Title: Glycine max LOC100807355 Photosystem II 22 kDa protein, chloroplastic

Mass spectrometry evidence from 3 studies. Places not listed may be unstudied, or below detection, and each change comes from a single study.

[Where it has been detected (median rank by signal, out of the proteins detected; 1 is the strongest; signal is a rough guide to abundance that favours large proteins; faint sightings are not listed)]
• leaf (Glycine max with Tetranychus urticae)	rank 260 of 840 (1 study)
• leaf	rank 480 of 1800 (3 studies, 180 to 560)

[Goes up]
• first trifoliate leaves of soybean (Williams 82) seedlings grown hydroponically | low phosphate vs high phosphate | 1.7-fold (n=3)
• leaves of soybean plants (Glycine max) | Tetranychus urticae infestation (21 days) vs not infested | 3.3-fold (n=3)